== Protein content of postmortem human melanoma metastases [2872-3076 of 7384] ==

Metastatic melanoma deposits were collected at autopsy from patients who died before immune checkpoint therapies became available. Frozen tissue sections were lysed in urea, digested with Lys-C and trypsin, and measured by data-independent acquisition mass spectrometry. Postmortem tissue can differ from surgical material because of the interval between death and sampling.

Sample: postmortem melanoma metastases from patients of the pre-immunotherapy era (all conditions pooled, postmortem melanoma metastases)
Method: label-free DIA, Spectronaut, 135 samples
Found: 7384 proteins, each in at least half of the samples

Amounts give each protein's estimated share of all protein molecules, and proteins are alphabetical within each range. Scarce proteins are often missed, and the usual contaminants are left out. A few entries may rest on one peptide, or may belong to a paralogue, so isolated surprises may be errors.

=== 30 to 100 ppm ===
AASDHPPT (L-aminoadipate-semialdehyde dehydrogenase-phosphopantetheinyl transferase) [Q9NRN7]; ABI3 (ABI gene family member 3) [Q9P2A4]; ALG10 (Dol-P-Glc:Glc(2)Man(9)GlcNAc(2)-PP-Dol alpha-1,2-glucosyltransferase) [Q5BKT4]; ANPEP (Aminopeptidase N) [P15144]; AP1S2 (AP-1 complex subunit sigma-2) [P56377]; AP3M1 (AP-3 complex subunit mu-1) [Q9Y2T2]; APPL2 (DCC-interacting protein 13-beta) [Q8NEU8]; ARAP1 (Arf-GAP with Rho-GAP domain, ANK repeat and PH domain-containing protein 1) [Q96P48]; ASPSCR1 (Tether containing UBX domain for GLUT4) [Q9BZE9]; ATP6AP1 (V-type proton ATPase subunit S1) [Q15904]; BAG2 (BAG family molecular chaperone regulator 2) [O95816]; BAZ1A (Bromodomain adjacent to zinc finger domain protein 1A) [Q9NRL2]; BCKDK (Branched-chain alpha-ketoacid dehydrogenase kinase) [O14874]; C2 (Complement C2) [P06681]; C4BPB (C4b-binding protein beta chain) [P20851]; CCDC50 (Coiled-coil domain-containing protein 50) [Q8IVM0]; CD46 (Membrane cofactor protein) [P15529]; CD74 (HLA class II histocompatibility antigen gamma chain) [P04233]; CDC34 (Ubiquitin-conjugating enzyme E2 R1) [P49427]; CDK11B (Cyclin-dependent kinase 11B) [P21127]; CDK6 (Cyclin-dependent kinase 6) [Q00534]; CEBPZOS (Protein CEBPZOS) [A8MTT3]; CLIC2 (Chloride intracellular channel protein 2) [O15247]; COASY (Bifunctional coenzyme A synthase) [Q13057].
COQ9 (Ubiquinone biosynthesis protein COQ9, mitochondrial) [O75208]; COX8A (Cytochrome c oxidase subunit 8A, mitochondrial) [P10176]; CPSF7 (Cleavage and polyadenylation specificity factor subunit 7) [Q8N684]; CRELD2 (Protein disulfide isomerase CRELD2) [Q6UXH1]; CUL3 (Cullin-3) [Q13618]; DAB2 (Disabled homolog 2) [P98082]; DAP (Death-associated protein 1) [P51397]; DAP3 (Small ribosomal subunit protein mS29) [P51398]; DCTN4 (Dynactin subunit 4) [Q9UJW0]; DCTPP1 (dCTP pyrophosphatase 1) [Q9H773]; DDX23 (Probable ATP-dependent RNA helicase DDX23) [Q9BUQ8]; DDX27 (Probable ATP-dependent RNA helicase DDX27) [Q96GQ7]; DLGAP4 (Disks large-associated protein 4) [Q9Y2H0]; DNAJA3 (DnaJ homolog subfamily A member 3, mitochondrial) [Q96EY1]; DNAJB4 (DnaJ homolog subfamily B member 4) [Q9UDY4]; DNAJC5 (DnaJ homolog subfamily C member 5) [Q9H3Z4]; DPP9 (Dipeptidyl peptidase 9) [Q86TI2]; DRAP1 (Dr1-associated corepressor) [Q14919]; EIF2B4 (Translation initiation factor eIF2B subunit delta) [Q9UI10]; EIF4E2 (Eukaryotic translation initiation factor 4E type 2) [O60573]; ELAC2 (Zinc phosphodiesterase ELAC protein 2) [Q9BQ52]; ENG (Endoglin) [P17813]; ERLIN1 (Erlin-1) [O75477]; EXOSC1 (Exosome complex component CSL4) [Q9Y3B2].
EXOSC7 (Exosome complex component RRP42) [Q15024]; FAM114A1 (Protein NOXP20) [Q8IWE2]; FBLIM1 (Filamin-binding LIM protein 1) [Q8WUP2]; FBXO6 (F-box only protein 6) [Q9NRD1]; FCGR3A (Low affinity immunoglobulin gamma Fc region receptor III-A) [P08637]; FCGRT (IgG receptor FcRn large subunit p51) [P55899]; FDXR (NADPH:adrenodoxin oxidoreductase, mitochondrial) [P22570]; FECH (Ferrochelatase, mitochondrial) [P22830]; GALNT1 (Polypeptide N-acetylgalactosaminyltransferase 1) [Q10472]; GALNT11 (Polypeptide N-acetylgalactosaminyltransferase 11) [Q8NCW6]; GAS7 (Growth arrest-specific protein 7) [O60861]; GBP2 (Guanylate-binding protein 2) [P32456]; GCLM (Glutamate--cysteine ligase regulatory subunit) [P48507]; GIPC1 (PDZ domain-containing protein GIPC1) [O14908]; GLIPR2 (Golgi-associated plant pathogenesis-related protein 1) [Q9H4G4]; GNAI1 (Guanine nucleotide-binding protein G(i) subunit alpha-1) [P63096]; GSDMD (Gasdermin-D) [P57764]; GSK3B (Glycogen synthase kinase-3 beta) [P49841]; GSTT1 (Glutathione S-transferase theta-1) [P30711]; HAT1 (Histone acetyltransferase type B catalytic subunit) [O14929]; HMGN4 (High mobility group nucleosome-binding domain-containing protein 4) [O00479]; IFT25 (Intraflagellar transport protein 25 homolog) [Q9Y547]; IGHV2-5 (Immunoglobulin heavy variable 2-5) [P01817]; IGHV5-10-1 (Immunoglobulin heavy variable 5-10-1) [A0A0J9YXX1].
IGKV3D-20 (Immunoglobulin kappa variable 3D-20) [A0A0C4DH25]; INF2 (Inverted formin-2) [Q27J81]; ING5 (Inhibitor of growth protein 5) [Q8WYH8]; ISCA2 (Iron-sulfur cluster assembly 2 homolog, mitochondrial) [Q86U28]; ISCU (Iron-sulfur cluster assembly enzyme ISCU) [Q9H1K1]; KRAS (GTPase KRas) [P01116]; LANCL2 (LanC-like protein 2) [Q9NS86]; LIMD1 (LIM domain-containing protein 1) [Q9UGP4]; LZTS2 (Leucine zipper putative tumor suppressor 2) [Q9BRK4]; MAN2A1 (Alpha-mannosidase 2) [Q16706]; MAP2K2 (Dual specificity mitogen-activated protein kinase kinase 2) [P36507]; MAPK14 (Mitogen-activated protein kinase 14) [Q16539]; METAP1 (Methionine aminopeptidase 1) [P53582]; MFAP4 (Microfibril-associated glycoprotein 4) [P55083]; MKI67 (Proliferation marker protein Ki-67) [P46013]; MMP2 (72 kDa type IV collagenase) [P08253]; MPDU1 (Mannose-P-dolichol utilization defect 1 protein) [O75352]; MRPL2 (Large ribosomal subunit protein uL2m) [Q5T653]; MRPL41 (Large ribosomal subunit protein mL41) [Q8IXM3]; MRPL43 (Large ribosomal subunit protein mL43) [Q8N983]; MRPS18B (Small ribosomal subunit protein mS40) [Q9Y676]; MRPS22 (Small ribosomal subunit protein mS22) [P82650]; MRPS30 (Large ribosomal subunit protein mL65) [Q9NP92]; MRRF (Ribosome-recycling factor, mitochondrial) [Q96E11].
NAPG (Gamma-soluble NSF attachment protein) [Q99747]; NARS2 (Asparaginyl-tRNA synthetase) [Q96I59]; NCBP1 (Nuclear cap-binding protein subunit 1) [Q09161]; NDUFA12 (NADH dehydrogenase [ubiquinone] 1 alpha subcomplex subunit 12) [Q9UI09]; NDUFB2 (NADH dehydrogenase [ubiquinone] 1 beta subcomplex subunit 2, mitochondrial) [O95178]; NDUFB8 (NADH dehydrogenase [ubiquinone] 1 beta subcomplex subunit 8, mitochondrial) [O95169]; NFIA (Nuclear factor 1 A-type) [Q12857]; NFIX (Nuclear factor 1 X-type) [Q14938]; NFKB1 (Nuclear factor NF-kappa-B p105 subunit) [P19838]; NFU1 (NFU1 iron-sulfur cluster scaffold homolog, mitochondrial) [Q9UMS0]; NIF3L1 (NIF3-like protein 1) [Q9GZT8]; NIPAL3 (NIPA-like protein 3) [Q6P499]; NMI (N-myc-interactor) [Q13287]; NOP2 (28S rRNA (cytosine(4447)-C(5))-methyltransferase) [P46087]; NPEPL1 (Probable aminopeptidase NPEPL1) [Q8NDH3]; NPM3 (Nucleoplasmin-3) [O75607]; NUBP1 (Cytosolic Fe-S cluster assembly factor NUBP1) [P53384]; NUP155 (Nuclear pore complex protein Nup155) [O75694]; NUP88 (Nuclear pore complex protein Nup88) [Q99567]; OSBP (Oxysterol-binding protein 1) [P22059]; OSTM1 (Osteopetrosis-associated transmembrane protein 1) [Q86WC4]; PCBD1 (Pterin-4-alpha-carbinolamine dehydratase) [P61457]; PCCA (Propionyl-CoA carboxylase alpha chain, mitochondrial) [P05165]; PCLO (Protein piccolo) [Q9Y6V0].
PCOLCE (Procollagen C-endopeptidase enhancer 1) [Q15113]; PDP1 ([Pyruvate dehydrogenase [acetyl-transferring]]-phosphatase 1, mitochondrial) [Q9P0J1]; PF4 (Platelet factor 4) [P02776]; PIP4K2A (Phosphatidylinositol 5-phosphate 4-kinase type-2 alpha) [P48426]; PIP4K2B (Phosphatidylinositol 5-phosphate 4-kinase type-2 beta) [P78356]; PITRM1 (Presequence protease, mitochondrial) [Q5JRX3]; PLXNB2 (Plexin-B2) [O15031]; POLR2L (DNA-directed RNA polymerases I, II, and III subunit RPABC5) [P62875]; PPP1R2 (Protein phosphatase inhibitor 2) [P41236]; PPP4C (Serine/threonine-protein phosphatase 4 catalytic subunit) [P60510]; PRKACA (cAMP-dependent protein kinase catalytic subunit alpha) [P17612]; PROS1 (Vitamin K-dependent protein S) [P07225]; PRPF3 (U4/U6 small nuclear ribonucleoprotein Prp3) [O43395]; PSIP1 (PC4 and SFRS1-interacting protein) [O75475]; PSMF1 (Proteasome inhibitor PI31 subunit) [Q92530]; PTCD3 (Small ribosomal subunit protein mS39) [Q96EY7]; PTX3 (Pentraxin-related protein PTX3) [P26022]; PUM3 (Pumilio homolog 3) [Q15397]; PYM1 (Partner of Y14 and mago) [Q9BRP8]; RAB23 (Ras-related protein Rab-23) [Q9ULC3]; RAB4A (Ras-related protein Rab-4A) [P20338]; RABIF (Guanine nucleotide exchange factor MSS4) [P47224]; RANBP3 (Ran-binding protein 3) [Q9H6Z4]; RB1 (Retinoblastoma-associated protein) [P06400].
RBM17 (Splicing factor 45) [Q96I25]; RBP1 (Retinol-binding protein 1) [P09455]; RBP7 (Retinoid-binding protein 7) [Q96R05]; RBPMS (RNA-binding protein with multiple splicing) [Q93062]; RELA (Transcription factor p65) [Q04206]; RETN (Resistin) [Q9HD89]; RFC4 (Replication factor C subunit 4) [P35249]; RNF7 (RING-box protein 2) [Q9UBF6]; RPS4Y1 (Small ribosomal subunit protein eS4, Y isoform 1) [P22090]; RRM2B (Ribonucleoside-diphosphate reductase subunit M2 B) [Q7LG56]; RTTN (Rotatin) [Q86VV8]; RWDD4 (RWD domain-containing protein 4) [Q6NW29]; SCO2 (Protein SCO2 homolog, mitochondrial) [O43819]; SDAD1 (Protein SDA1 homolog) [Q9NVU7]; SEC23B (Protein transport protein Sec23B) [Q15437]; SEPTIN6 (Septin-6) [Q14141]; SERPIND1 (Heparin cofactor 2) [P05546]; SIAE (Sialate O-acetylesterase) [Q9HAT2]; SIN3A (Paired amphipathic helix protein Sin3a) [Q96ST3]; SMARCA2 (SWI/SNF-related matrix-associated actin-dependent regulator of chromatin subfamily A member 2) [P51531]; SNAP29 (Synaptosomal-associated protein 29) [O95721]; SPG11 (Spatacsin) [Q96JI7]; SRPK1 (SRSF protein kinase 1) [Q96SB4]; STAG2 (Cohesin subunit SA-2) [Q8N3U4].
STK24 (Serine/threonine-protein kinase 24) [Q9Y6E0]; STX6 (Syntaxin-6) [O43752]; SUN2 (SUN domain-containing protein 2) [Q9UH99]; TBC1D15 (TBC1 domain family member 15) [Q8TC07]; TEX264 (Testis-expressed protein 264) [Q9Y6I9]; THEM6 (Protein THEM6) [Q8WUY1]; THOP1 (Thimet oligopeptidase) [P52888]; TK2 (Thymidine kinase 2, mitochondrial) [O00142]; TMEM70 (Transmembrane protein 70, mitochondrial) [Q9BUB7]; TMEM97 (Sigma intracellular receptor 2) [Q5BJF2]; TMOD2 (Tropomodulin-2) [Q9NZR1]; TMX4 (Thioredoxin-related transmembrane protein 4) [Q9H1E5]; TNPO3 (Transportin-3) [Q9Y5L0]; TRA2A (Transformer-2 protein homolog alpha) [Q13595]; TRIM2 (Tripartite motif-containing protein 2) [Q9C040]; TRIM33 (E3 ubiquitin-protein ligase TRIM33) [Q9UPN9]; TRMT10C (tRNA methyltransferase 10 homolog C) [Q7L0Y3]; TTC1 (Tetratricopeptide repeat protein 1) [Q99614]; TTLL13 (Tubulin polyglutamylase TTLL13) [A6NNM8]; UAP1L1 (UDP-N-acetylhexosamine pyrophosphorylase-like protein 1) [Q3KQV9]; UBE2G1 (Ubiquitin-conjugating enzyme E2 G1) [P62253]; UBL4A (Ubiquitin-like protein 4A) [P11441]; UBLCP1 (Ubiquitin-like domain-containing CTD phosphatase 1) [Q8WVY7]; UBXN4 (UBX domain-containing protein 4) [Q92575].
USP10 (Ubiquitin carboxyl-terminal hydrolase 10) [Q14694]; USP9Y (Ubiquitin carboxyl-terminal hydrolase 9Y) [O00507]; UTP3 (Something about silencing protein 10) [Q9NQZ2]; VAMP8 (Vesicle-associated membrane protein 8) [Q9BV40]; VPS4A (Vacuolar protein sorting-associated protein 4A) [Q9UN37]; WASL (Actin nucleation-promoting factor WASL) [O00401]; WDR12 (Ribosome biogenesis protein WDR12) [Q9GZL7]; WDR36 (WD repeat-containing protein 36) [Q8NI36]; WIPF1 (WAS/WASL-interacting protein family member 1) [O43516]; WRNIP1 (ATPase WRNIP1) [Q96S55]; ZBTB8OS (Protein archease) [Q8IWT0]; ZC3H15 (Zinc finger CCCH domain-containing protein 15) [Q8WU90]; ZC3H7B (Zinc finger CCCH domain-containing protein 7B) [Q9UGR2].